Gallus gallus TNRC6B (Uncharacterized protein)

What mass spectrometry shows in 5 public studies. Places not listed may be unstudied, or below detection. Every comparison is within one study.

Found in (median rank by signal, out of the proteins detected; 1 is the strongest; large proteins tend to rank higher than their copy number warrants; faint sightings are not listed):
  bursa of Fabricius (Gallus gallus with Reticuloendotheliosis virus) | no. 770 of 5600 (1 study)
  DT40 cells | no. 1100 of 6100 (1 study)
  midbrain | no. 2400 of 5800 (1 study)

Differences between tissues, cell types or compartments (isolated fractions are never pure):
  Gallus gallus embryo cells; migrasomes (trypsin) vs cell body: 1.7-fold lower (n=2)

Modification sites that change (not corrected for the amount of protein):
  T612+S614 phosphorylation (E1BQG1): chicken embryos (blastoderm); 4 h incubation at 37.8 °C vs diapause: 1.3-fold lower (n=3)